Title: Phosphoenolpyruvate carboxylase (A0A0D3BMV8), Brassica oleracea

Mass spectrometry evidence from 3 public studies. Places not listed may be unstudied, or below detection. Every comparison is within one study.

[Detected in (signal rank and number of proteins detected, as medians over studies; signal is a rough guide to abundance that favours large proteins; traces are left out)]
• fermented cabbage (microbial community with Brassica oleracea); #270 of 1000 (1 study)
• leaf; #2000 of 5200 (1 study)

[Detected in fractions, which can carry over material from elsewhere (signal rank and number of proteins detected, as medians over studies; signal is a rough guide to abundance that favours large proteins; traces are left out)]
• apoplast, extracellular vesicles; #130 of 890 (1 study)